Metabolites identified in tissues of the dandelion Taraxacum mongolicum

Tissues of Taraxacum mongolicum, a dandelion used in traditional Chinese medicine, were extracted and analysed by liquid chromatography with tandem mass spectrometry. Compounds were named by matching their fragment spectra to reference libraries, with spectra from the different tissues merged into one reference set. A list built this way contains only the compounds that matched confidently and is not a full inventory of the plant's metabolism.

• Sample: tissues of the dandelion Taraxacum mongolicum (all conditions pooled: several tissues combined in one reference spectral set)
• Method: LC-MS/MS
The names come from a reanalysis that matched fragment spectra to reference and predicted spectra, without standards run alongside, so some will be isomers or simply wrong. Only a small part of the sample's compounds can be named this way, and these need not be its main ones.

• 5'-Deoxy-5'-(methylsulfinyl)adenosine
• 5'-Methylthioadenosine
• Aspartic acid
• Choline
• Chrysin
• Guanine
• Guanosine
• Histidine
• Isoschaftoside
• Loliolide
• Methionine
• N6-Succinyladenosine
• N6-Threonylcarbamoyladenosine
• Nicotinamide riboside
• Pantothenic acid
• Phosphocholine
• S-Methylmethionine

Many of the identified compounds are nucleosides, bases or sulfur metabolites of the methionine cycle, including 5'-methylthioadenosine, methionine and the plant-specific S-methylmethionine. Choline and phosphocholine, precursors of membrane phospholipids, were also matched. Among specialized metabolites, the flavone C-glycoside isoschaftoside and the carotenoid-derived lactone loliolide appear, while many compounds typical of dandelion are not among the matches.